# ATP-dependent helicase/nuclease subunit A (addA) in Bacillus subtilis

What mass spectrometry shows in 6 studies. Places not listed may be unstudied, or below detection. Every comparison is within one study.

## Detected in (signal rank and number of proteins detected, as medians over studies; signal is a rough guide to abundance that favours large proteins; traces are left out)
pellicle biofilm; rank 840 of 2500 (1 study)
cultured cells; rank 1000 of 1700 (3 studies, 460 to 1200)
spores and germinating cells; rank 1000 of 1500 (1 study)

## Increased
3% ethanol (60 min) vs untreated — Bacillus subtilis PY79 wild-type cells — 1.6-fold (n=3)
3% ethanol (60 min) vs untreated, in stressosome deletion strain — Bacillus subtilis PY79 cells with clean deletion of rsbRA-rsbS and all other stressosome components — 1.7-fold (n=3)
3% ethanol (60 min) vs untreated, in rsbRA/rsbS stop-codon strain — Bacillus subtilis PY79 cells with stop codons in rsbRA and rsbS and deletion of other stressosome components — 1.7-fold (n=3)
ymcA deletion vs wild type, late exponential phase — Bacillus subtilis 168 cells grown in LB — 1.8-fold (n=4)